# TMED5 (Transmembrane emp24 domain-containing protein 5), Sus scrofa [A0A287A5G3]

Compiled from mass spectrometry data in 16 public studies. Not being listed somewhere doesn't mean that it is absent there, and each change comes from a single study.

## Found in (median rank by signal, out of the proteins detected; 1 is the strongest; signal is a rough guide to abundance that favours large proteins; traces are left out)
pancreatic ductal organoids [rank 800 of 8300 (1 study)]
liver [rank 1200 of 5600 (1 study)]
lung [rank 1200 of 4600 (1 study)]
lung [rank 1500 of 6100 (1 study)]
IPEC-J2 cells (Sus scrofa with Salmonella enterica) [rank 930 of 2100 (1 study)]
anterior pituitary cells [rank 1800 of 6400 (1 study)]
longissimus dorsi muscle [rank 1700 of 5100 (1 study)]
cecum [rank 1400 of 3500 (1 study)]
skeletal muscle [rank 1500 of 3000 (1 study)]
peripheral blood mononuclear cells [rank 1500 of 2800 (1 study)]
proximal colon [rank 1800 of 3500 (1 study)]
pancreas [rank 2900 of 6500 (2 studies, 2600 to 3300)]
endometrium [rank 2700 of 5100 (1 study)]
left atrium [rank 3600 of 5200 (1 study)]
right atrium [rank 3600 of 5200 (1 study)]
pituitary gland [rank 4100 of 6400 (1 study)]

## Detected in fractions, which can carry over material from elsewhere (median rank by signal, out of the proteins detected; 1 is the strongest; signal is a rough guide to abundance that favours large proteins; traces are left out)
liver, microsomes [rank 440 of 1800 (1 study)]

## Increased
longissimus dorsi muscle of large-body Lijiang pigs | 6 months vs 0 months old, large-body Lijiang pigs | 1.6-fold (n=3)
longissimus dorsi muscle of small-body Lijiang pigs | 6 months vs 0 months old, small-body Lijiang pigs | 2.1-fold (n=3)

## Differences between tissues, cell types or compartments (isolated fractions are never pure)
gastrointestinal mucus of adult pig | jejunum vs proximal colon | 1.3-fold lower (n=3)